Title: MUC13 – Mucin-13 in Homo sapiens

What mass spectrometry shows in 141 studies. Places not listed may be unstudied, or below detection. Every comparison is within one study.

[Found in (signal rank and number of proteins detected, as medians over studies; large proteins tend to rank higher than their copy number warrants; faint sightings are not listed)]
3D intestinal model; rank 66 of 1100 (1 study)
3D intestinal model (Homo sapiens with Entamoeba histolytica); rank 75 of 1200 (1 study)
intestinal organoid monolayers (Homo sapiens with microbial community); rank 240 of 6300 (1 study)
intestine; rank 180 of 2200 (1 study)
small intestine epithelium; rank 120 of 890 (1 study)
feces; rank 100 of 610 (1 study)
intestinal organoids; rank 150 of 1200 (2 studies, 85 to 220)
amniotic fluid; rank 190 of 1700 (2 studies, 160 to 210)
choroid plexus organoids; rank 480 of 6300 (1 study)
municipal wastewater influent (microbial community with Homo sapiens); rank 630 of 9000 (1 study)
jejunum; rank 89 of 160 (1 study)
NUGC-4 cells; rank 420 of 2300 (1 study)
jejunal mucosa; rank 730 of 6400 (1 study)
jejunal enterocytes; rank 730 of 6200 (1 study)
liver metastasis; rank 800 of 7000 (1 study)
bile duct; rank 670 of 4600 (1 study)
SW1463 cells; rank 980 of 8600 (1 study)
stool; rank 210 of 370 (1 study)
patient-derived tumoroids; rank 940 of 6600 (1 study)
bronchoalveolar lavage fluid (Homo sapiens with Severe acute respiratory syndrome coronavirus 2); rank 320 of 720 (1 study)
LS1034 cells; rank 1100 of 7900 (1 study)
feces (microbial community with Homo sapiens); rank 290 of 500 (4 studies, 80 to 1200)
ileum; rank 800 of 3500 (1 study)
duodenum; rank 520 of 1300 (2 studies, 460 to 580)
stool microbiome (microbial community with Homo sapiens); rank 400 of 720 (1 study)
LS180 cells; rank 1600 of 11000 (1 study)
22Rv1 cells; rank 1100 of 4900 (5 studies, 700 to 3900)
LM3 cells; rank 1200 of 5300 (1 study)
colon goblet cells; rank 1400 of 6800 (1 study)
LS174T cells; rank 1200 of 4700 (2 studies, 890 to 1500)
MKN45 cells; rank 840 of 2400 (1 study)
ileal surface epithelium; rank 580 of 1100 (1 study)
OPM-2 cells; rank 1700 of 8100 (1 study)
KM12L4a cells; rank 1400 of 5600 (1 study)
KM12 cells; rank 1400 of 5500 (2 studies, 1000 to 1800)
colorectal tumor; rank 1200 of 4000 (5 studies, 600 to 1400)
pancreatic ductal adenocarcinoma xenograft (Homo sapiens with Mus musculus); rank 1000 of 2800 (1 study)
KM12C cells; rank 1700 of 6800 (1 study)
OE19 cells; rank 1200 of 3200 (1 study)
gastric cancer cell lines; rank 1900 of 7500 (1 study)
Caco-2 cells; rank 1500 of 4500 (3 studies, 1000 to 2500)
colorectal adenoma; rank 1600 of 5200 (2 studies, 1000 to 2200)
H1944 cells; rank 1200 of 2700 (1 study)
Huh7 cells; rank 1900 of 6800 (4 studies, 1800 to 6800)
colorectal cancer organoids; rank 1600 of 4600 (4 studies, 480 to 2100)
HPAF-II cells; rank 1200 of 2300 (2 studies, 1100 to 1200)
prostate tumor orthograft (Homo sapiens with Mus musculus); rank 1300 of 3000 (1 study)
pancreatic tumor epithelium; rank 1400 of 3200 (1 study)
HT-29 cells; rank 2400 of 9100 (3 studies, 2300 to 4400)
terminal ileum; rank 1000 of 1500 (1 study)
bronchoalveolar lavage fluid; rank 1200 of 2000 (1 study)
colon; rank 1800 of 4400 (5 studies, 700 to 2100)
A549-hACE2 cells (Homo sapiens with Severe acute respiratory syndrome coronavirus 2); rank 2200 of 6700 (1 study)
intestinal epithelial cell monolayers; rank 2000 of 5500 (1 study)
A549-hACE2 cells; rank 2200 of 6700 (1 study)
TT cells; rank 2400 of 8100 (1 study)
rectal cancer; rank 1700 of 4000 (1 study)
pancreatic neuroendocrine neoplasm; rank 2300 of 7000 (1 study)
GP2d cells; rank 2300 of 6200 (1 study)
colon organoids; rank 1700 of 3300 (3 studies, 420 to 2300)
SU.86.86 cells; rank 2600 of 7900 (1 study)
NUGC cells; rank 1400 of 2200 (1 study)
pancreatic tumor; rank 2100 of 5100 (4 studies, 1500 to 4400)
pancreatic duct-like organoids; rank 2100 of 5200 (2 studies, 340 to 3900)
colon mucosa; rank 1700 of 3300 (3 studies, 1600 to 1700)
Caco-2 cells (Homo sapiens with Severe acute respiratory syndrome coronavirus 2); rank 2100 of 4900 (3 studies, 840 to 2600)
esophagus; rank 2100 of 4600 (2 studies, 1300 to 2900)
pancreatic islets; rank 2400 of 5200 (2 studies, 1600 to 3100)
AsPC-1 cells; rank 2200 of 4600 (2 studies, 1200 to 3300)
kidney tubulointerstitium; rank 2700 of 6800 (1 study)
A549 cells; rank 3000 of 7500 (10 studies, middle half 2000 to 4900)
jejunal enteroids; rank 2900 of 6700 (1 study)
transplanted colon organoids; rank 2700 of 4700 (1 study)
KM12SM cells; rank 3400 of 6700 (1 study)
kidney; rank 2800 of 4500 (1 study)
enteroids; rank 3500 of 6300 (1 study)
MIA PaCa-2 cells; rank 4400 of 8600 (1 study)
metastatic pancreatic ductal adenocarcinoma tumor; rank 4100 of 7000 (1 study)
DLD-1 cells; rank 4100 of 6500 (2 studies, 1600 to 6600)
SW480 cells; rank 4900 of 8800 (2 studies, 4200 to 5500)
LNCaP AI cells; rank 4400 of 6700 (1 study)
A549 cells (Homo sapiens with Influenza A virus); rank 5100 of 8800 (2 studies, 4200 to 6100)
SNU-C5 cells (Homo sapiens with Escherichia coli); rank 5900 of 9100 (1 study)
SNU-C5 cells; rank 5500 of 8000 (1 study)
lung; rank 6000 of 8800 (1 study)
SK-MEL-28 cells; rank 7400 of 11000 (1 study)

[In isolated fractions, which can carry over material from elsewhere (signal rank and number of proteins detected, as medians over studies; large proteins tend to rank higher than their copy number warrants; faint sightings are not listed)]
amniotic fluid, extracellular vesicles; rank 22 of 3400 (3 studies, 8 to 41)
Caco-2 cells, extracellular vesicles; rank 68 of 1700 (1 study)
Caco-2 cells, membranes; rank 400 of 2600 (1 study)
LS1034 cells, culture medium; rank 700 of 5700 (1 study)
appendix, lysosome-enriched fraction; rank 640 of 2100 (1 study)

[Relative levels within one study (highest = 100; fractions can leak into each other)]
large intestine cancer cell lines 100, stomach cancer cell lines 12, biliary tract cancer cell lines 9, pancreas cancer cell lines 9, down to urinary tract cancer cells 3
HCC1569 cells 100, BT-549 cells 8, HCC1937 cells 6, HCC1954 cells 5, down to LCC2 cells 3
HT-29 cells 100, RKO cells 1, induced pluripotent stem cells 1
CCRF-SB cells 100, MOLT-3 cells 20, P12-ICHIKAWA cells 15, NALM-16 cells 15, down to COG-LL-332h cells 8
TT cells 100, SU.86.86 cells 89
Caco-2 cells membranes 100
PLC/PRF/5 cells 100, HuH-1 cells 41, Huh7 cells 20, HLE cells 13, down to HLF cells 6
fractions of DiFi cells: extracellular vesicles 100, heavy extracellular vesicles 45, non-vesicular fraction 5

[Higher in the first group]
22Rv1 prostate cancer cells vs benign RWPE-1 cells, both in MEM [human 22Rv1 prostate cancer cells vs human RWPE-1 benign prostate epithelial cells]: quantified only in 22Rv1 (n=3)
IFN-beta deltaS13 10x vs mock [human A549 lung epithelial cells carrying an ISG15-promoter Renilla reporter (AIR cells)]: 1.6x (n=3)
TNFa-mix vs untreated [human Caco-2 cells]: 2.1x (n=6)
ancestral SARS-CoV-2 (7 days) vs UV-inactivated ancestral virus [human Calu-3 lung adenocarcinoma cells]: 2.1x (n=3)
ancestral SARS-CoV-2 (7 days) vs not infected [human Calu-3 lung adenocarcinoma cells]: 2x (n=3)
alpha variant SARS-CoV-2 (7 days) vs not infected [human Calu-3 lung adenocarcinoma cells]: 1.8x (n=3)
differentiated cells vs stem cells [differentiated epithelial cells of human colon organoids grown in vitro vs stem cells of human colon organoids grown in vitro]: 3.5x (n=3)
goblet cells vs stem cells [goblet cells of human colon organoids grown in vitro vs stem cells of human colon organoids grown in vitro]: 2.5x (n=3)
colorectal cancer vs adenoma [colorectal carcinoma tissue vs colorectal adenoma tissue]: 1.8x (n=30)
neoplastic parenchyma vs histologically healthy acinar parenchyma [microdissected parenchymal regions of pancreas from pancreatic ductal adenocarcinoma patients]: 5.1x (n=9)
basal-out suspension culture vs Matrigel culture, both in differentiation medium for 6 days [human jejunal enteroids derived from adult stem cells]: 16x (n=4)
apical-out suspension culture vs Matrigel culture, both in differentiation medium for 6 days [human jejunal enteroids derived from adult stem cells]: 21x (n=4)
day 59 duct-like organoids vs day 13 pancreatic progenitors [pancreatic cells differentiated in vitro from human embryonic stem cell line HUES8]: 7.8x (n=3)
5 uM brequinar (24 h) vs DMSO [human PaTu-8902 pancreatic cancer cells]: 1.4x (n=3)
500 nM brequinar (7 days) vs DMSO [human PaTu-8902 pancreatic cancer cells]: 4.8x (n=3)
5 uM brequinar (7 days) vs DMSO [human PaTu-8902 pancreatic cancer cells]: 18x (n=3)
Pladienolide B (1.5 nM, 48 h) vs untreated [human SW620 colorectal adenocarcinoma cells]: 1.4x (n=3)
chemotherapy vs DMSO [human SW620 colorectal adenocarcinoma cells expressing HLA-A*03:01]: 1.6x (n=3)

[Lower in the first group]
about 31-33 weeks vs about 20 weeks of gestation [albumin-depleted amniotic fluid from pregnant women]: 7.6x (n=7)
term vs second trimester gestation [extracellular vesicles isolated from human amniotic fluid]: 92x (n=6)
gefitinib-resistant HCC827/GR vs parental HCC827 [human HCC827 lung adenocarcinoma cells]: quantified only in HCC827 parental (n=3)
squamous cell carcinoma vs adenocarcinoma [early-stage non-small cell lung cancer tumours]: 1.8x (n=32)
β-boswellic acid (50 µM, 48 h) vs untreated [human PC-3 prostate cancer cells]: 1.6x (n=3)

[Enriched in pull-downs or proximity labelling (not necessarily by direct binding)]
StcE E447D pull-down vs unenriched lysate [StcE E447D mucin pull-downs from human Capan-2 pancreatic cancer cell lysate vs human Capan-2 pancreatic cancer cell lysate]: 7400x (n=3)
MSLN immunoprecipitation in wild-type vs MSLN knockout cells [anti-mesothelin immunoprecipitates from human NOMO-1 acute myeloid leukemia cells]: 6.9x (n=5)
basolateral biotinylated pull-down vs non-biotinylated background [NeutrAvidin pull-downs from polarized human T84 cell monolayers on transwell inserts]: 40x (n=4)

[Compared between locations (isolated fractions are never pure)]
exomeres vs extracellular vesicle pellet, 2D culture [conditioned medium of human DiFi colorectal cancer cells]: 7x lower (n=3)
supermeres vs extracellular vesicle pellet, 2D culture [conditioned medium of human DiFi colorectal cancer cells]: 13x lower (n=3)
exomeres vs extracellular vesicle pellet, 3D culture [conditioned medium of human DiFi colorectal cancer cells]: 4.5x lower (n=3)
supermeres vs extracellular vesicle pellet, 3D culture [conditioned medium of human DiFi colorectal cancer cells]: 8.1x lower (n=3)
non-vesicular fraction vs small EVs [conditioned medium of human DiFi colorectal cancer cells grown in a 3D hollow-fiber bioreactor]: 19x lower (n=4)
HT-29 cells vs iPSCs [Homo sapiens]: 49x higher (n=3)
islets vs exocrine tissue, non-pregnant [Homo sapiens]: 4.1x higher (n=6)
PC3 vs 22RV1 cells, both vehicle controls in full medium [Homo sapiens]: quantified only in 22RV1 control (n=2)
small extracellular vesicles vs cell lysate [human SW620 colorectal cancer cells]: quantified only in SW620 sEV (n=3)
large extracellular vesicles vs cell lysate [human SW620 colorectal cancer cells]: quantified only in SW620 lEV (n=3)